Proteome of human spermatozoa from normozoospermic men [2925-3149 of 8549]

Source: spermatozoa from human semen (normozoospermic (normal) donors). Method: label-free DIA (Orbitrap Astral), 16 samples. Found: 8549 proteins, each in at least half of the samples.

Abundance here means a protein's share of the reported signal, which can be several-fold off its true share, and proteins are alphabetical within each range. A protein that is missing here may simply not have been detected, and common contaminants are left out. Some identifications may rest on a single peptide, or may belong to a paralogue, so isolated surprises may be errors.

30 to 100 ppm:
ACOT8 (Acyl-coenzyme A thioesterase 8); ACOX1 (Peroxisomal acyl-coenzyme A oxidase 1); ADAMTS5 (A disintegrin and metalloproteinase with thrombospondin motifs 5); ADPGK (ADP-dependent glucokinase); ALG10 (Dol-P-Glc:Glc(2)Man(9)GlcNAc(2)-PP-Dol alpha-1,2-glucosyltransferase); ALG6 (Dolichyl pyrophosphate Man9GlcNAc2 alpha-1,3-glucosyltransferase); AMDHD2 (N-acetylglucosamine-6-phosphate deacetylase); ANKRD17 (Ankyrin repeat domain-containing protein 17); ANO1 (Anoctamin-1); APBA1 (Amyloid-beta A4 precursor protein-binding family A member 1); APP (Amyloid-beta precursor protein); ARHGEF12 (Rho guanine nucleotide exchange factor 12); ASCC1 (Activating signal cointegrator 1 complex subunit 1); ASCC2 (Activating signal cointegrator 1 complex subunit 2); ASPH (Aspartyl/asparaginyl beta-hydroxylase); ATP7B (Copper-transporting ATPase 2); ATRAID (All-trans retinoic acid-induced differentiation factor); BAX (Apoptosis regulator BAX); BDH2 (Dehydrogenase/reductase SDR family member 6); BPHL (Serine hydrolase BPHL); BZW2 (eIF5-mimic protein 1); C10orf120 (Uncharacterized protein C10orf120); C6orf120 (UPF0669 protein C6orf120); CABCOCO1 (Ciliary-associated calcium-binding coiled-coil protein 1); CAMLG (Guided entry of tail-anchored proteins factor CAMLG); CAPN5 (Calpain-5); CATSPER3 (Cation channel sperm-associated protein 3); CCDC154 (Coiled-coil domain-containing protein 154); CCDC196 (Coiled-coil domain-containing protein 196); CD2AP (CD2-associated protein).
CFAP95 (Cilia- and flagella-associated protein 95); CLPP (ATP-dependent Clp protease proteolytic subunit, mitochondrial); CLUAP1 (Clusterin-associated protein 1); CNOT3 (CCR4-NOT transcription complex subunit 3); COA3 (Cytochrome c oxidase assembly factor 3 homolog, mitochondrial); COG2 (Conserved oligomeric Golgi complex subunit 2); CPQ (Carboxypeptidase Q); CRBN (Protein cereblon); CUTA (Protein CutA); CXorf66 (Uncharacterized protein CXorf66); CYB561 (Transmembrane ascorbate-dependent reductase CYB561); DBI (Acyl-CoA-binding protein); DBT (Lipoamide acyltransferase component of branched-chain alpha-keto acid dehydrogenase complex, mitochondrial); DEFB121 (Beta-defensin 121); DERA (Deoxyribose-phosphate aldolase); DERL2 (Derlin-2); DFFA (DNA fragmentation factor subunit alpha); DIP2A (Disco-interacting protein 2 homolog A); DIS3L (DIS3-like exonuclease 1); DNAJC13 (DnaJ homolog subfamily C member 13); DNPH1 (5-hydroxymethyl-dUMP N-hydrolase); DOHH (Deoxyhypusine hydroxylase); DSPP (Dentin sialophosphoprotein); DUSP12 (Dual specificity protein phosphatase 12); DYNC2LI1 (Cytoplasmic dynein 2 light intermediate chain 1); EEF1A2 (Elongation factor 1-alpha 2); EFTUD2 (116 kDa U5 small nuclear ribonucleoprotein component); EHD4 (EH domain-containing protein 4); EMD (Emerin); ENO4 (Enolase 4).
EXOC1 (Exocyst complex component 1); FAM3C (Protein FAM3C); FBXO4 (F-box only protein 4); FBXO45 (F-box/SPRY domain-containing protein 1); FBXW10 (F-box/WD repeat-containing protein 10); FBXW2 (F-box/WD repeat-containing protein 2); FDPS (Farnesyl pyrophosphate synthase); FECH (Ferrochelatase, mitochondrial); FSCN1 (Fascin); FXN (Frataxin, mitochondrial); GBF1 (Golgi-specific brefeldin A-resistance guanine nucleotide exchange factor 1); GDAP1 (Ganglioside-induced differentiation-associated protein 1); GDPGP1 (GDP-D-glucose phosphorylase 1); GGCT (Gamma-glutamylcyclotransferase); GINM1 (Glycoprotein integral membrane protein 1); GMPS (GMP synthase [glutamine-hydrolyzing]); GNAI3 (Guanine nucleotide-binding protein G(i) subunit alpha-3); GNAO1 (Guanine nucleotide-binding protein G(o) subunit alpha); GOPC (Golgi-associated PDZ and coiled-coil motif-containing protein); GRAMD4 (GRAM domain-containing protein 4); GRK2 (Beta-adrenergic receptor kinase 1); GSG1 (Germ cell-specific gene 1 protein); GSTA4 (Glutathione S-transferase A4); GTPBP1 (GTP-binding protein 1); H2AC21 (Histone H2A type 2-B); HECTD3 (E3 ubiquitin-protein ligase HECTD3); HGS (Hepatocyte growth factor-regulated tyrosine kinase substrate); HID1 (Protein HID1); HMGCL (Hydroxymethylglutaryl-CoA lyase, mitochondrial); HNRNPUL2 (Heterogeneous nuclear ribonucleoprotein U-like protein 2).
HPX (Hemopexin); HTD2 (Hydroxyacyl-thioester dehydratase type 2, mitochondrial); IFT172 (Intraflagellar transport protein 172 homolog); IPO11 (Importin-11); IQCF3 (IQ domain-containing protein F3); IRF3 (Interferon regulatory factor 3); JUP (Junction plakoglobin); KIAA0319L (Dyslexia-associated protein KIAA0319-like protein); KLC2 (Kinesin light chain 2); LIFR (Leukemia inhibitory factor receptor); LRRC8E (Volume-regulated anion channel subunit LRRC8E); MAEA (E3 ubiquitin-protein transferase MAEA); MALT1 (Mucosa-associated lymphoid tissue lymphoma translocation protein 1); MANBA (Beta-mannosidase); MAPK14 (Mitogen-activated protein kinase 14); MAPRE1 (Microtubule-associated protein RP/EB family member 1); MCM4 (DNA replication licensing factor MCM4); MFAP4 (Microfibril-associated glycoprotein 4); MIA2 (Melanoma inhibitory activity protein 2); MIEN1 (Migration and invasion enhancer 1); MINPP1 (Multiple inositol polyphosphate phosphatase 1); MLST8 (Target of rapamycin complex subunit LST8); MOCS3 (Adenylyltransferase and sulfurtransferase MOCS3); MROH8 (Protein MROH8); MST1 (Hepatocyte growth factor-like protein); MTPN (Myotrophin); MUC5AC (Mucin-5AC); NASP (Nuclear autoantigenic sperm protein); NBEA (Neurobeachin); NDUFAF2 (NADH dehydrogenase [ubiquinone] 1 alpha subcomplex assembly factor 2).
NEU3 (Sialidase-3); NME3 (Nucleoside diphosphate kinase 3); NMT1 (Glycylpeptide N-tetradecanoyltransferase 1); NONO (Non-POU domain-containing octamer-binding protein); NPTX1 (Neuronal pentraxin-1); NR3C1 (Glucocorticoid receptor); NUDT12 (NAD-capped RNA hydrolase NUDT12); OSBP2 (Oxysterol-binding protein 2); OSBPL9 (Oxysterol-binding protein-related protein 9); OSTC (Oligosaccharyltransferase complex subunit OSTC); PAM16 (Mitochondrial import inner membrane translocase subunit TIM16); PANK4 (4'-phosphopantetheine phosphatase); PAQR7 (Membrane progestin receptor alpha); PEPD (Xaa-Pro dipeptidase); PFDN2 (Prefoldin subunit 2); PIAS2 (E3 SUMO-protein ligase PIAS2); PICK1 (PRKCA-binding protein); PIGT (GPI-anchor transamidase component PIGT); PIGU (GPI-anchor transamidase component PIGU); PIP4K2B (Phosphatidylinositol 5-phosphate 4-kinase type-2 beta); PITPNB (Phosphatidylinositol transfer protein beta isoform); PLCD4 (1-phosphatidylinositol 4,5-bisphosphate phosphodiesterase delta-4); PLEC (Plectin); PLP2 (Proteolipid protein 2); PLPBP (Pyridoxal phosphate homeostasis protein); PLS3 (Plastin-3); PORCN (Protein-serine O-palmitoleoyltransferase porcupine); PPAT (Amidophosphoribosyltransferase); PPIC (Peptidyl-prolyl cis-trans isomerase C); PPIL1 (Peptidyl-prolyl cis-trans isomerase-like 1).
PPM1G (Protein phosphatase 1G); PPM1H (Protein phosphatase 1H); PRKAA1 (5'-AMP-activated protein kinase catalytic subunit alpha-1); PRKDC (DNA-dependent protein kinase catalytic subunit); PSMD9 (26S proteasome non-ATPase regulatory subunit 9); RAB3GAP1 (Rab3 GTPase-activating protein catalytic subunit); RABGAP1 (Rab GTPase-activating protein 1); RABGGTB (Geranylgeranyl transferase type-2 subunit beta); RAC2 (Ras-related C3 botulinum toxin substrate 2); RBBP4 (Histone-binding protein RBBP4); RBM26 (RNA-binding protein 26); REXO5 (RNA exonuclease 5); RGPD3 (RanBP2-like and GRIP domain-containing protein 3); RHEB (GTP-binding protein Rheb); RHOG (Rho-related GTP-binding protein RhoG); RIPK1 (Receptor-interacting serine/threonine-protein kinase 1); RMDN1 (Regulator of microtubule dynamics protein 1); RNF121 (E3 ubiquitin ligase RNF121); RNF123 (E3 ubiquitin-protein ligase RNF123); RNF14 (E3 ubiquitin-protein ligase RNF14); RNF213 (E3 ubiquitin-protein ligase RNF213); RNF7 (RING-box protein 2); RO60 (RNA-binding protein RO60); SAXO3 (Stabilizer of axonemal microtubules 3); SDC1 (Syndecan-1); SEC13 (Protein SEC13 homolog); SEC22A (Vesicle-trafficking protein SEC22a); SEMA3F (Semaphorin-3F); SEPHS1 (Selenide, water dikinase 1); SF3B3 (Splicing factor 3B subunit 3).
SFXN1 (Sideroflexin-1); SHCBP1L (Testicular spindle-associated protein SHCBP1L); SLC25A51 (Mitochondrial nicotinamide adenine dinucleotide transporter SLC25A51); SPADH (CUB domain-containing protein); SRPK2 (SRSF protein kinase 2); SSMEM1 (Serine-rich single-pass membrane protein 1); STK4 (Serine/threonine-protein kinase 4); SULT1A1 (Sulfotransferase 1A1); SYTL1 (Synaptotagmin-like protein 1); TAOK3 (Serine/threonine-protein kinase TAO3); TAPBP (Tapasin); TBC1D12 (TBC1 domain family member 12); TBC1D4 (TBC1 domain family member 4); TCF25 (Ribosome quality control complex subunit TCF25); TELO2 (Telomere length regulation protein TEL2 homolog); TMEM177 (Transmembrane protein 177); TMEM179B (Transmembrane protein 179B); TMEM256 (Transmembrane protein 256); TMOD3 (Tropomodulin-3); TMPRSS2 (Transmembrane protease serine 2); TOMM6 (Mitochondrial import receptor subunit TOM6 homolog); TOP2A (DNA topoisomerase 2-alpha); TRAF2 (TNF receptor-associated factor 2); TRAM1 (Translocating chain-associated membrane protein 1); TRAPPC8 (Trafficking protein particle complex subunit 8); TRIM21 (E3 ubiquitin-protein ligase TRIM21); TRIM56 (E3 ubiquitin-protein ligase TRIM56); TRPC4/TRPC5 (Short transient receptor potential channel 4); TSC2 (Tuberin); TST (Thiosulfate sulfurtransferase).
UBL3 (Ubiquitin-like protein 3); UFD1 (Ubiquitin recognition factor in ER-associated degradation protein 1); UNC13B (Protein unc-13 homolog B); USP34 (Ubiquitin carboxyl-terminal hydrolase 34); VKORC1 (Vitamin K epoxide reductase complex subunit 1); VPS26B (Vacuolar protein sorting-associated protein 26B); VPS37A (Vacuolar protein sorting-associated protein 37A); VPS50 (Syndetin); WASL (Actin nucleation-promoting factor WASL); WDR37 (WD repeat-containing protein 37); XRCC6 (X-ray repair cross-complementing protein 6); ZAP70 (Tyrosine-protein kinase ZAP-70); ZDHHC24 (Probable palmitoyltransferase ZDHHC24); ZFPL1 (Zinc finger protein-like 1); ZNHIT2 (Zinc finger HIT domain-containing protein 2).